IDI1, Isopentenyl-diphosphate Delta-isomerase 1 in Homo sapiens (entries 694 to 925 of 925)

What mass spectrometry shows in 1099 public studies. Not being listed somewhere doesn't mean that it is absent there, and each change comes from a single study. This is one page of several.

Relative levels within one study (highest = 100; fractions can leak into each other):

* MCF10A cells 100, MDA-MB-231 cells 52, BT-549 cells 41
* fractions of MDA-MB-231 cells: motile vesicles 100, large extracellular vesicles 88, blebbisomes 70, small extracellular vesicles 44

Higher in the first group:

* 3D spheroid culture vs 2D monolayer culture, in human A2780 ovarian cancer cells: 13× (n=3)
* JNK-IN-8 (5 µM, 24 h) vs untreated, in human A375 melanoma cells: 1.9× (n=3)
* gemcitabine plus JNK-IN-8 vs gemcitabine alone, in human A375 melanoma cells: 1.6× (n=3)
* NS1 G184R vs NS1 G184 virus (F103/M106 background), in human A549 cells: 1.8× (n=6)
* adrenocortical tumour vs normal adrenal tissue, in adrenal gland tissue from children: 5.2× (n=32)
* EBV infection (2 days) vs uninfected, in primary B cells isolated from human peripheral blood and cultured: 2.3× (n=3)
* EBV infection (4 days) vs uninfected, in primary B cells isolated from human peripheral blood and cultured: 2.5× (n=3)
* EBV infection (7 days) vs uninfected, in primary B cells isolated from human peripheral blood and cultured: 2.3× (n=3)
* EBV infection (14 days) vs uninfected, in primary B cells isolated from human peripheral blood and cultured: 2.1× (n=3)
* EBV infection (28 days) vs uninfected, in primary B cells isolated from human peripheral blood and cultured: 1.8× (n=3)
* triple-negative breast tumor vs matched adjacent non-tumor tissue, in surgically resected breast tissue from patients with triple-negative breast cancer: 2.7× (n=9)
* SARS-CoV-2 infection (24 h) vs mock, in human Calu-3 cells: 1.5× (n=3)
* 0.3 µM Compound X (18 h) vs DMSO vehicle, in primary human intrahepatic cholangiocytes grown in culture: 1.7× (n=3)
* 1 µM Compound X (18 h) vs DMSO vehicle, in primary human intrahepatic cholangiocytes grown in culture: 2.8× (n=3)
* 3 µM Compound X (18 h) vs DMSO vehicle, in primary human intrahepatic cholangiocytes grown in culture: 3.1× (n=3)
* 24 h after BCR stimulation vs before stimulation, in primary chronic lymphocytic leukemia B cells from peripheral blood of patients, cultured ex vivo: 2.2× (n=6)
* 48 h after BCR stimulation vs before stimulation, in primary chronic lymphocytic leukemia B cells from peripheral blood of patients, cultured ex vivo: 4.8× (n=6)
* 96 h after BCR stimulation vs before stimulation, in primary chronic lymphocytic leukemia B cells from peripheral blood of patients, cultured ex vivo: 8.6× (n=6)
* primary colorectal carcinoma vs normal adjacent mucosa, in colon tissue of patients with metastatic colorectal cancer: 1.9× (n=4)
* differentiated cells vs stem cells, in differentiated epithelial cells of human colon organoids grown in vitro vs stem cells of human colon organoids grown in vitro: 2× (n=3)
* 1% O2 vs 20% O2 for 7 days, in primary human coronary artery endothelial cells cultured for 7 days: 3.3× (n=5)
* cortical organoids (IDMA medium) vs undifferentiated iPSCs, in 10-week cortical organoids differentiated from human induced pluripotent stem cells vs human induced pluripotent stem cells (UCLiOO017-A-1 line): 1.8× (n=3)
* cortical organoids (BrainPhys medium) vs undifferentiated iPSCs, in 10-week cortical organoids differentiated from human induced pluripotent stem cells vs human induced pluripotent stem cells (UCLiOO017-A-1 line): 2.1× (n=3)
* Plasmax vs EMEM culture medium, in human CRL-1620 brain cancer cells: 2.2× (n=3)
* rosiglitazone vs solvent control, in adipocytes differentiated in culture from stromal vascular fraction cells of human subcutaneous adipose tissue: 4.9× (n=7)
* neoplastic parenchyma vs histologically healthy acinar parenchyma, in microdissected parenchymal regions of pancreas from pancreatic ductal adenocarcinoma patients: 1.8× (n=9)
* 5 µM FRB56 vs untreated, in patient-derived GNS166 glioma stem cells cultured as adherent neural stem cell cultures: 1.6× (n=4)
* chloroquine vs untreated, in human Hap1 cells: 1.6× (n=2)
* chloroquine vs untreated, both DDI2 knockout, in human Hap1 cells: 2.2× (n=2)
* auxin-induced UPF1 depletion (12 h) vs DMSO, in human HCT116 cells with auxin-inducible degron-tagged UPF1: 1.5× (n=3)
* auxin-induced UPF1 depletion (15 h) vs DMSO, in human HCT116 cells with auxin-inducible degron-tagged UPF1: 1.7× (n=5)
* auxin-induced UPF1 depletion (18 h) vs DMSO, in human HCT116 cells with auxin-inducible degron-tagged UPF1: 2.1× (n=5)
* auxin-induced UPF1 depletion (24 h) vs DMSO, in human HCT116 cells with auxin-inducible degron-tagged UPF1: 1.9× (n=4)
* CSC-enriched spheroids in serum-free 3D culture vs adherent parental cells in serum-containing medium, in human HCT116 colorectal cancer cells: 1.6× (n=3)
* heat shock vs control, in crude chromatin fraction of human HEK293 cells: 7× (n=3)
* heat shock followed by recovery vs control, in crude chromatin fraction of human HEK293 cells: 6.2× (n=3)
* E326K GCase overexpression vs empty vector, in human Flp-In T-REx HEK293 cells inducibly expressing V5-FLAG-tagged GCase or empty vector: 1.8× (n=2)
* L444P GCase overexpression vs empty vector, in human Flp-In T-REx HEK293 cells inducibly expressing V5-FLAG-tagged GCase or empty vector: 1.3× (n=2)
* MFN2-FLAG re-expression vs MFN2 knockout, in human HEK293 cells: 1.7× (n=5)
* AOX expression in COX6B1 knockout vs COX6B1 knockout, in human HEK293 cells: 1.7× (n=3)
* MLN4924 (2 µM, 24 h) vs DMSO, in human HEK293T cells: 3.1× (n=3)
* MG132 vs DMSO in cysteine-free medium, in human HEK293T cells: 1.6× (n=4)
* 5 µM tebufenpyrad (24 h) vs DMSO solvent control, in culture medium of differentiated human HepaRG cells: 4.1× (n=3)
* 10 µM tebufenpyrad (24 h) vs DMSO solvent control, in culture medium of differentiated human HepaRG cells: 3× (n=3)
* day 12 of hepatogenic differentiation vs day 0 undifferentiated, in human induced pluripotent stem cells undergoing hepatogenic differentiation: 1.8× (n=4)
* day 12 of HC3X differentiation vs day 0 undifferentiated, in human induced pluripotent stem cells undergoing hepatogenic differentiation: 2.5× (n=4)
* day 20 of HC3X differentiation vs day 0 undifferentiated, in human induced pluripotent stem cells undergoing hepatogenic differentiation: 2.6× (n=4)
* serum starvation (0.01% FBS, 1 day) vs complete medium, in proliferative early-passage human IMR90 lung fibroblasts: 4.7× (n=3)
* day 1 vs day 0 of neuronal differentiation, in H9 human embryonic stem cells differentiating into induced neurons by NGN2 induction: 3× (n=2)
* day 2 vs day 0 of neuronal differentiation, in H9 human embryonic stem cells differentiating into induced neurons by NGN2 induction: 3.5× (n=2)
* day 4 vs day 0 of neuronal differentiation, in H9 human embryonic stem cells differentiating into induced neurons by NGN2 induction: 1.4× (n=2)
* day 8 vs day 0 of neuronal differentiation, in H9 human embryonic stem cells differentiating into induced neurons by NGN2 induction: 1.6× (n=2); this study has 2 more such comparisons
* iPSC 201B7 vs parental dermal fibroblasts, in human induced pluripotent stem cells 201B7 vs human dermal fibroblasts HDF1388 in culture: 1.8× (n=3)
* lesional vs non-lesional skin of psoriasis patients, in laser-microdissected inner epidermis (excluding stratum corneum) of human skin biopsies: 1.7× (n=8)
* passage 0 vs day 17 of differentiation, in human induced pluripotent stem cells differentiated into keratinocytes in culture: 2.4× (n=5)
* day 1 vs day 0 of doxycycline-induced NGN3 differentiation, in human NGN3-inducible iPSC-derived neurons (NGN3m line) differentiated in culture: 2.6× (n=3)
* day 3 vs day 0 of doxycycline-induced NGN3 differentiation, in human NGN3-inducible iPSC-derived neurons (NGN3m line) differentiated in culture: 2.2× (n=3)
* day 21 of differentiation vs day 0 iPSCs, in human Ff-I01 iPSCs differentiated into hepatocyte-like cells in 2D culture: 1.7× (n=3)
* CDS2 knockout vs control sgRNA, in human K562 leukemia cells: 1.5× (n=4)
* ATP6V1E1 knockdown vs non-targeting control, in lysosomes isolated by Lyso-IP from human K562 CRISPRi cells (total lysosomal extract): 3.3× (n=3)
* 50 µM forskolin (24 h) vs ethanol solvent control, in human KGN granulosa tumor cells: 2× (n=3)
* differentiation day 3 (72 h) vs proliferating myoblasts (day -1), in immortalized human KM155C25 skeletal muscle satellite cells: 1.6× (n=3)
* differentiation day 4 (96 h) vs proliferating myoblasts (day -1), in immortalized human KM155C25 skeletal muscle satellite cells: 2.6× (n=3)
* hepatocellular carcinoma vs intrahepatic cholangiocarcinoma on normal liver, in fresh-frozen tumour tissue from patients with liver or bile duct cancers: 7× (n=6)
* 10 nM R1881 vs ethanol vehicle, in human LNCaP cells grown in charcoal-stripped serum medium: 2.3× (n=3)
* TGF-β1 (10 days) vs untreated, in human MCF10A cells: 1.3× (n=2)
* FGF2 (24 h) vs control, in human MCF-7 breast cancer cells: 1.7× (n=3)
* FGF4 (24 h) vs control, in human MCF-7 breast cancer cells: 1.6× (n=3)
* long-term estrogen-deprived (LTED) vs parental, both serum-starved and unstimulated, in human MCF7 breast cancer cells: 3.7× (n=3)
* long-term estrogen-deprived (LTED) cells in their own estrogen-free medium vs parental cells in normal medium, in human MCF7 breast cancer cells: 2.9× (n=3)
* long-term estrogen deprivation vs parental regular medium, in human MCF7 breast cancer cells: 3× (n=3)
* palbociclib (7 days) vs DMSO, in serum-containing medium, in human MDA-MB-231 breast cancer cells: 2.8× (n=2)
* palbociclib (7 days) vs DMSO, serum-free medium for the last 24 h, in human MDA-MB-231 breast cancer cells: 1.5× (n=3)
* palbociclib (7 days) vs DMSO, in serum-free culture medium of human MDA-MB-231 breast cancer cells: 1.5× (n=3)
* JPH203 plus MK-2206 vs JPH203 alone, in human MIA PaCa-2 pancreatic cancer cells: 1.4× (n=3)
* E14 (1 µM, 18 h) vs DMSO, in human MM.1S multiple myeloma cells: 1.5× (n=4)
* IGF1 supplementation vs none, day 3 of differentiation, in primary human myotubes differentiated in culture from skeletal muscle myoblasts in serum-free medium: 2.7× (n=4)
* IGF1 supplementation vs none, day 5 of differentiation, in primary human myotubes differentiated in culture from skeletal muscle myoblasts in serum-free medium: 1.7× (n=4)
* day 10 vs day 1 of differentiation, without IGF1, in primary human myotubes differentiated in culture from skeletal muscle myoblasts in serum-free medium: 4.5× (n=4)
* day 10 vs day 1 of differentiation, with IGF1, in primary human myotubes differentiated in culture from skeletal muscle myoblasts in serum-free medium: 2.9× (n=4)
* CDS2 knockout vs control sgRNA, in human NCI-H2030 lung cancer cells: 2.2× (n=4)
* neural progenitor cells vs pluripotent stem cells, in neural progenitor cells differentiated from human induced pluripotent stem cells vs human induced pluripotent stem cells: 3.1× (n=6)
* doxycycline-induced CDS2 knockout vs DMSO vehicle, in human OMM2.5 uveal melanoma cells expressing Cas9 with a doxycycline-inducible CDS2 sgRNA: 1.9× (n=3)
* JWJ-01-306 (3 days) vs DMSO, in human pancreatic ductal adenocarcinoma cells: 1.6× (n=3)
* sotorasib plus JWJ-01-306 vs sotorasib alone (3 days), in human pancreatic ductal adenocarcinoma cells: 1.8× (n=3)
* JWJ-01-306 (5 days) vs DMSO, in human pancreatic ductal adenocarcinoma cells: 3.1× (n=3)
* sotorasib plus JWJ-01-306 vs sotorasib alone (5 days), in human pancreatic ductal adenocarcinoma cells: 2× (n=3)
* day 59 duct-like organoids vs day 13 pancreatic progenitors, in pancreatic cells differentiated in vitro from human embryonic stem cell line HUES8: 1.5× (n=3)
* 5 uM brequinar (24 h) vs DMSO, in human PaTu-8988T pancreatic cancer cells: 1.7× (n=3)
* 48 h after enzymatic dissociation vs undissociated monolayer, in human induced pluripotent stem cell-derived retinal pigment epithelium monolayers: 1.8× (n=3)
* palbociclib alone (enlarged) vs palbociclib plus Torin1 for 6 days, in human RPE1 cells arrested in G1 with palbociclib: 2.6× (n=3)
* enlarged cells vs contact-inhibited cells, both in palbociclib for 6 days, in human RPE1 cells arrested in G1 with palbociclib: 1.7× (n=3)
* 10 µM TBBPS vs DMSO (8 days), in in vitro differentiated human SGBS adipocytes: 1.5× (n=4)
* 3% FBS vs 10% FBS, both with retinoic acid for 6 days, in human SH-SY5Y neuroblastoma cells: 2× (n=3)
* CDS2 knockout vs control sgRNA, in human SK-MEL-2 melanoma cells: 2.4× (n=4)
* 500 nM decitabine vs untreated, in human SKOV3-IP1 ovarian cancer cells: 1.9× (n=3)
* OPE mixture 1:20,000 vs vehicle, in human THP-1 macrophages: 1.4× (n=3)
* 2% DMSO vs N2B27 medium without DMSO, in human naive pluripotent stem cells differentiated in 2D culture toward trophectoderm: 1.6×
* 1 µM L41 (72 h) vs untreated, in human U251 glioblastoma cells: 1.7× (n=3)
* 1 µM ALGERNON (72 h) vs untreated, in human U251 glioblastoma cells: 1.9× (n=3)
* 1 nM R1881 for 14 h vs DMSO, in human VCaP prostate cancer cells after 2 days in hormone-deprived medium: 2× (n=3)
* 1 nM R1881 for 28 h vs DMSO, in human VCaP prostate cancer cells after 2 days in hormone-deprived medium: 3× (n=3)

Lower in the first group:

* riboflavin-deficient vs 1 µM riboflavin medium, 144 h, in human A375 melanoma cells: 2.1× (n=5)
* PR8 virus with NS1 F103/M106 infection vs mock, in human A549 cells: 1.8× (n=6)
* tubercidin vs DMSO, SARS-CoV infected, in human A549-ACE2 cells: 1.6× (n=4)
* term vs second trimester gestation, in extracellular vesicles isolated from human amniotic fluid: 2.2× (n=6)
* 100 µM paraquat (24 h) vs untreated, in primary human brain microvascular endothelial cells expanded in culture: 2.5× (n=3)
* BT-549 triple-negative breast cancer cells vs non-tumorigenic MCF-10A cells, in human BT-549 breast cancer cells vs human MCF-10A breast epithelial cells: 2.4× (n=9)
* ancestral SARS-CoV-2 (7 days) vs UV-inactivated ancestral virus, in human Calu-3 lung adenocarcinoma cells: 1.3× (n=3)
* ancestral SARS-CoV-2 (7 days) vs not infected, in human Calu-3 lung adenocarcinoma cells: 1.3× (n=3)
* alpha variant SARS-CoV-2 (7 days) vs not infected, in human Calu-3 lung adenocarcinoma cells: 1.4× (n=3)
* 30 days of differentiation vs undifferentiated stem cells, in human neocortex-derived neuroepithelial stem cell cultures: 4.7× (n=3)
* 60 days of differentiation vs undifferentiated stem cells, in human neocortex-derived neuroepithelial stem cell cultures: 5.4× (n=3)
* 90 days of differentiation vs undifferentiated stem cells, in human neocortex-derived neuroepithelial stem cell cultures: 5.1× (n=3)
* 120 days of differentiation vs undifferentiated stem cells, in human neocortex-derived neuroepithelial stem cell cultures: 2.3× (n=2)
* embryoid body differentiation vs undifferentiated stem cells, in embryoid bodies differentiated from human H9 embryonic stem cells vs human H9 embryonic stem cells: 1.4× (n=3)
* embryoid body differentiation vs undifferentiated stem cells, in embryoid bodies differentiated from human HS980 embryonic stem cells vs human HS980 embryonic stem cells: 1.8× (n=3)
* polychromatophilic stage vs late basophilic stage, in FACS-sorted erythroid cells from in vitro differentiation of human CD34+ hematopoietic stem and progenitor cells: 1.6× (n=4)
* HSV-1 infection 72 h vs 0 h, in human gingival fibroblasts cultured in vitro: 1.5× (n=3)
* 40 µM berberine vs DMSO control, in human HCT116 colon cancer cells: 2.2× (n=3, technical repeats)
* MRPS27 knockout vs wild type, in human HEK293 cells: 3.4× (n=4)
* COX6B1 knockout vs wild type, in human HEK293 cells: 2× (n=3)
* ATP5F1B knockout vs wild type, in human HEK293 cells: 2.3× (n=3)
* SDHA knockout vs control, in human HEK293 cells: 1.9× (n=3)
* hypoxia (1% O2, 1 week) vs normoxia (21% O2), in human HEK293 wild-type cells: 1.7× (n=3)
* doxycycline-induced SPG7 E409Q vs uninduced (DMSO), in human HEK cells with inducible His-tagged SPG7: 2× (n=5)
* chronic heat stress 39 °C for 4 days vs 37 °C, wild type, in human HEK293T cells: 1.6× (n=3)
* chronic heat stress 39 °C for 4 days vs 37 °C, Hsp90α knockout, in human HEK293T cells: 2.2× (n=3)
* chronic heat stress 39 °C for 4 days vs 37 °C, Hsp90β knockout, in human HEK293T cells: 3.1× (n=3)
* DMAC1 knockout vs wild type, in human HEK293T cells: 2.1× (n=3)
* NDUFB10 knockout vs wild type, in human HEK293T cells: 1.6× (n=3)
* middle-dose deoxynivalenol vs DMSO vehicle, in differentiated human HepaRG hepatocyte-like cells: 1.5× (n=4)
* high-dose deoxynivalenol vs DMSO vehicle, in differentiated human HepaRG hepatocyte-like cells: 1.9× (n=4)
* HNF4A DNA-binding domain deletion vs wild type, at day 9, in hepatic progenitor cells (day 9 of differentiation) derived from human embryonic stem cells: 3.9× (n=4)
* testosterone, follistatin and myokine cocktail combined vs untreated, in human embryonic stem cell-derived skeletal muscle myotubes (GENEA016 line) differentiated in culture: 1.7× (n=3)
* sodium butyrate (0.5 mM, 5 days) vs undifferentiated, in human HL-60 clone 15 cells: 1.7× (n=4)
* sodium butyrate plus IL-5 (5 days) vs undifferentiated, in human HL-60 clone 15 cells: 1.8× (n=4)
* PHD2 and GSTP1 double knockout vs control, in human HT29 colorectal cancer cells: 1.9× (n=3)
* 50 µM mitragynine (24 h) vs DMSO vehicle, in human HT-29 colorectal adenocarcinoma cells: 1.8× (n=5)
* hydrogen peroxide (2 h, lysed 24 h later) vs untreated, in proliferative early-passage human IMR90 lung fibroblasts: 1.6× (n=3)
* 9 days of differentiation vs undifferentiated iPSCs, in human iPSC-derived NGN2-induced glial-free excitatory neurons (igNeurons) differentiated from iPSCs: 2× (n=3)
* day 40 neurons vs undifferentiated iPSCs, in human iPSC-derived NGN2-induced glial-free excitatory neurons (igNeurons) differentiated from iPSCs: 1.7× (n=3)
* day 7 of neuronal induction vs undifferentiated iPSCs, in human iPSC-derived cells carrying doxycycline-inducible NGN2, cultured feeder-free: 1.6× (n=3)
* day 14 of neuronal induction vs undifferentiated iPSCs, in human iPSC-derived cells carrying doxycycline-inducible NGN2, cultured feeder-free: 1.5× (n=3)
* day 60 vs day 5 of maturation, wild type, in human iPSC-derived cardiomyocytes: 11× (n=3)
* day 60 vs day 5 of maturation, cTnC D65A mutant, in human iPSC-derived cardiomyocytes: 3.2× (n=3)
* day 5 vs day 3 of doxycycline-induced NGN3 differentiation, in human NGN3-inducible iPSC-derived neurons (NGN3m line) differentiated in culture: 1.6× (n=3)
* day 7 of differentiation vs day 0 iPSCs, in human Ff-I01 iPSCs differentiated into hepatocyte-like cells in 2D culture: 2.2× (n=3)
* day 9 of differentiation vs day 0 iPSCs, in human Ff-I01 iPSCs differentiated into hepatocyte-like cells in 2D culture: 1.4× (n=3)
* day 11 of differentiation vs day 0 iPSCs, in human Ff-I01 iPSCs differentiated into hepatocyte-like cells in 2D culture: 1.8× (n=3)
* apical-out suspension culture vs Matrigel culture, both in differentiation medium for 6 days, in human jejunal enteroids derived from adult stem cells: 2.5× (n=4)
* erdafitinib-resistant vs parental, in human JMSU1 bladder cancer cells: 2.1× (n=3)
* chronic BRAF-inhibitor resistant vs parental, both DMSO-treated, in human K029A melanoma cells: 3.5× (n=3)
* MYLIP knockdown vs non-targeting control, in lysosomes isolated by Lyso-IP from human K562 CRISPRi cells (total lysosomal extract): 2.2× (n=3)
* compound T (48 h) vs DMSO, in human LNCaP cells: 1.6× (n=3)
* co-culture with neural progenitor cells vs spheroids alone, in human MCF-7 breast cancer cells FACS-sorted from 3D spheroids: 1.4× (n=4)
* Melbourne Medium vs conventional DMEM, both in 2D culture, in human MDA-MB-231 breast cancer cells: 1.5× (n=4)
* actinomycin D (18 h) vs untreated, in human MDA-MB-231 breast cancer cells: 1.8× (n=5)
* CX-5461 (18 h) vs untreated, in human MDA-MB-231 breast cancer cells: 1.7× (n=5)
* BMH-21 (18 h) vs untreated, in human MDA-MB-231 breast cancer cells: 1.6× (n=5)
* TR-57 (150 nM, 48 h) vs DMSO vehicle, in human MDA-MB-231 triple-negative breast cancer cells: 1.9× (n=11)
* MDA-MB-231 triple-negative breast cancer cells vs non-tumorigenic MCF-10A cells, in human MDA-MB-231 breast cancer cells vs human MCF-10A breast epithelial cells: 1.9× (n=9)
* wild-type CXCR4 overexpression vs control, in human MDA-MB-231 breast cancer cells: 1.5× (n=3)
* doxycycline-induced CTTN knockdown vs uninduced, in Mel-167 circulating melanoma tumor cell line with doxycycline-inducible CTTN shRNA: 1.7× (n=3)
* crenolanib plus HPI-1 combination vs DMSO control, in human MOLM-14 acute myeloid leukemia cells: 1.5× (n=3)
* 100 nM crenolanib vs DMSO control, in extracellular vesicles secreted by human MOLM-14 acute myeloid leukemia cells: 2.6× (n=3)
* 10 nM crenolanib plus 50 nM HPI-1 vs DMSO control, in extracellular vesicles secreted by human MOLM-14 acute myeloid leukemia cells: 2.5× (n=3)
* IFN-γ (48 h) vs no IFN-γ, both with negative control siRNA, in human NCI-H1944 lung adenocarcinoma cells: 1.4× (n=3)
* day 120 vs day 40 in hSYN1::dTomato+ neurons, in hSYN1::dTomato-positive cells FACS-sorted from telencephalic organoids grown from human H9 dual reporter stem cells: 2.1× (n=3)
* radioresistant OE33R vs parental radiosensitive OE33P, in human OE33 oesophageal adenocarcinoma cells: 2× (n=4)
* 500 nM brequinar (7 days) vs DMSO, in human PaTu-8902 pancreatic cancer cells: 1.8× (n=3)
* 5 uM brequinar (7 days) vs DMSO, in human PaTu-8902 pancreatic cancer cells: 1.6× (n=3)
* PC3 prostate cancer cells vs benign RWPE-1 cells, both in MEM, in human PC3 prostate cancer cells vs human RWPE-1 benign prostate epithelial cells: 2.8× (n=3)
* STAU1 knockdown vs control, in human RD embryonal rhabdomyosarcoma cells: 1.7× (n=3)
* 10 µM TBBPA vs DMSO (4 days), in in vitro differentiated human SGBS adipocytes: 2.2× (n=4)
* 10 µM TCBPA vs DMSO (4 days), in in vitro differentiated human SGBS adipocytes: 1.7× (n=4)
* 10 µM TBBPA vs DMSO (8 days), in in vitro differentiated human SGBS adipocytes: 5.5× (n=4)
* 10 µM TCBPA vs DMSO (8 days), in in vitro differentiated human SGBS adipocytes: 3× (n=4)
* retinoic acid (7 days) vs vehicle, in human SH-SY5Y neuroblastoma cells: 2× (n=3)
* retinoic acid in 10% FBS for 6 days vs undifferentiated, in human SH-SY5Y neuroblastoma cells: 1.7× (n=3)
* PRDX6 knockout vs wild type, in human SNU475 hepatocarcinoma cells: 1.6× (n=4)
* MZ1-resistant vs parental, in human SUM159 breast cancer cells: 2.1× (n=4)
* day 120 vs day 90, in intact dorsal forebrain-enriched telencephalic organoids grown from human H9 embryonic stem cells: 1.4× (n=3)
* PMA-differentiated M0 macrophages vs undifferentiated THP-1 monocytes, in PMA-differentiated human THP-1 macrophages vs human THP-1 cells: 1.6× (n=3)
* temozolomide for 6 days vs untreated, in human U251 glioblastoma cells under continuous temozolomide treatment: 1.8× (n=5)
* temozolomide for 21 days vs untreated, in human U251 glioblastoma cells under continuous temozolomide treatment: 1.5× (n=5)
* TNF plus Smac mimetic plus IDN-6556 (3 h) vs untreated, in culture supernatant of human U937 cells: 2.9× (n=4)
* TA shRNA knockdown vs no knockdown, both with doxycycline for 9 days, in human WaGa Merkel cell carcinoma cells: 1.8× (n=3)

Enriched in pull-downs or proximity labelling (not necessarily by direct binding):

* PIH1D1 BioID vs EGFP BioID, starvation, in streptavidin pull-downs of BioID-labelled proteins from human Flp-In T-REx 293 cells: 2.4× (n=3)
* RPAP3 BioID vs EGFP BioID, starvation, in streptavidin pull-downs of BioID-labelled proteins from human Flp-In T-REx 293 cells: 2.3× (n=3)
* anti-FLAG (FLAG-TCF7L1) pull-down vs IgG control, in chromatin immunoprecipitates from doxycycline-induced human H9-TCF7L1 embryonic stem cells: quantified only in FLAG-TCF7L1 (n=3)
* APEX2-ULK1 vs APEX2 alone, both with FIP200 siRNA, in APEX2 proximity-labelling streptavidin pull-downs from human HEK293 Flp-In T-REx cells: 2.8× (n=3)
* AMP-Rlig1 pull-down vs bead control, unstressed cells, in pull-downs with recombinant AMP-Rlig1 from lysates of human HEK293 Rlig1-knockout cells vs pull-downs with beads alone from lysates of human HEK293 Rlig1-knockout cells: 89× (n=3)
* K57A-Rlig1 pull-down vs bead control, unstressed cells, in pull-downs with recombinant K57A-Rlig1 from lysates of human HEK293 Rlig1-knockout cells vs pull-downs with beads alone from lysates of human HEK293 Rlig1-knockout cells: 45× (n=3)
* K57A-Rlig1 pull-down vs bead control, menadione-treated cells, in pull-downs with recombinant K57A-Rlig1 from lysates of human HEK293 Rlig1-knockout cells vs pull-downs with beads alone from lysates of human HEK293 Rlig1-knockout cells: 20× (n=3)
* EV RNA-tagged pull-down vs control, 3 h co-incubation, in RNA-binding protein pull-downs from human Jurkat T cells co-incubated with EVs from RBE cells: 5.3× (n=3)
* EV RNA-tagged pull-down vs control, 5 h co-incubation, in RNA-binding protein pull-downs from human Jurkat T cells co-incubated with EVs from RBE cells: quantified only in EV RNA 5 h (n=3)
* surface-biotinylated capture vs control capture, hypoxia, in streptavidin pull-downs from patient-derived glioblastoma culture U3017MG: quantified only in Surface hypoxia (n=3)
* endocytosed biotinylated capture vs control capture, hypoxia, in streptavidin pull-downs from patient-derived glioblastoma culture U3017MG: quantified only in Endocytosed hypoxia (n=3)
* APEX2-ULK1 wild type vs APEX2 alone, both tethered to mitochondria, in APEX2 proximity-labelling streptavidin pull-downs from human U2OS Flp-In T-REx cells expressing mitochondria-anchored FRB-FIS1: 3.6× (n=3)

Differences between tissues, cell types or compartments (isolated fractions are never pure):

* embryonal carcinoma cells vs foreskin fibroblasts, in Homo sapiens: 2× lower (n=3)
* late vs early endosomes, infected without amphotericin B, in Homo sapiens A549 cells: 2.4× higher (n=3)
* density fraction 4 (endo-lysosomal-enriched EVs) vs fraction 1 (plasma membrane-enriched EVs), in extracellular vesicles isolated by density gradient from postmortem brain tissue of individuals with Alzheimer's disease: 1.8× lower (n=8)
* nucleus vs cytoplasm in mock-infected cells, in Homo sapiens cultured cells: 5.4× lower (n=4)
* embryonic stem cells vs foreskin fibroblasts, in Homo sapiens: 1.8× lower (n=3)
* fibroblasts vs iPSCs, in Homo sapiens: 2× lower (n=3)
* foreskin fibroblasts vs H9 embryonic stem cells, in Homo sapiens: 1.5× lower (n=3)
* foreskin fibroblasts vs HS980 embryonic stem cells, in Homo sapiens: 1.4× lower (n=3)
* HCT116 vs HCT15 cells, both with BSA vehicle, in Homo sapiens: 2× lower (n=6)
* nuclear fraction vs cytoplasmic fraction, in Homo sapiens HEK293F cells: 6.6× lower (n=4)
* hepatic stellate cells vs hepatocytes, in Homo sapiens: 3.4× lower (n=3)
* HT-29 cells vs iPSCs, in Homo sapiens: 1.4× lower (n=3)
* Huh-7 Lunet hepatoma cells vs HEK293 cells, in Homo sapiens: 3.4× higher (n=4)
* hiPS cells vs HEK293 cells, both carrying inducible KRAB-dCas9, in Homo sapiens: 6.4× higher (n=3)
* neurites vs somata, wild-type ZNF804A, in Homo sapiens iPSC-derived cortical neurons: 1.8× higher (n=5)
* KURAMOCHI vs CAOV3 cells, in Homo sapiens: 3.7× lower (n=6)
* liver sinusoidal endothelial cells vs hepatocytes, in Homo sapiens: 2× lower (n=3)
* MoVes vs small EVs, in extracellular vesicles from human MDA-MB-231 breast cancer cells: 2.3× higher (n=3)
* nucleus vs whole cell input, in human neural stem cells: 2.9× lower (n=4)
* nucleus vs cytosol, in human neural stem cells: 3.7× lower (n=4)
* hSYN1::dTomato+ neurons vs SOX2::EGFP+ progenitors at day 60, in Homo sapiens: 1.5× lower (n=3)
* hSYN1::dTomato+ neurons vs SOX2::EGFP+ progenitors at day 90, in Homo sapiens: 1.4× lower (n=3)
* hSYN1::dTomato+ neurons vs SOX2::EGFP+ progenitors at day 120, in Homo sapiens: 1.5× lower (n=3)
* PC3 vs 22RV1 cells, both vehicle controls in full medium, in Homo sapiens: 3.5× lower (n=2)
* RKO cells vs iPSCs, in Homo sapiens: 3.3× lower (n=3)
* type II vs type I fibers, before training, in Homo sapiens skeletal muscle: 1.5× lower (n=12)

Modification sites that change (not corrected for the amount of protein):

* K169 acetylation (Q13907): HDAC3 knockout with catalytically inactive HDAC3 vs wild type, in human HAP1 cells: 1.4× lower (n=3)
* Y173 phosphotyrosine (Q13907): BTK L528W vs wild-type BTK, both DMSO-treated, in human TMD8 lymphoma cells expressing BTK: 1.9× lower (n=2)
* Y173 phosphotyrosine (Q13907): pirtobrutinib vs DMSO in wild-type BTK cells, in human TMD8 lymphoma cells expressing BTK: 2× lower (n=2)
* Y173 phosphotyrosine (Q13907): pirtobrutinib vs DMSO in BTK L528W cells, in human TMD8 lymphoma cells expressing BTK: 2.4× lower (n=3)